# BT_3996 Peptidase, Bacteroides thetaiotaomicron

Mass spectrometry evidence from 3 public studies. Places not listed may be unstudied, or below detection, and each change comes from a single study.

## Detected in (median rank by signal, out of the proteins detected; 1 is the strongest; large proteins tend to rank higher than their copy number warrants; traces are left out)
* cultured cells (Bacteroides thetaiotaomicron with Agathobacter rectalis) — no. 1100 of 2000 (1 study)

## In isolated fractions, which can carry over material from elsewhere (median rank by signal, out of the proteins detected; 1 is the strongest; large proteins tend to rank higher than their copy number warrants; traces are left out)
* cultured cells, membranes — no. 790 of 3200 (1 study)

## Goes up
* co-culture with Agathobacter rectalis vs mono-culture, in Bacteroides thetaiotaomicron grown anaerobically in mGAM medium: 1.8x (n=4)

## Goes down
* soy protein vs glucose as sole carbon source, in Bacteroides thetaiotaomicron VPI-5482 cultures in minimal medium: 2.1x (n=3)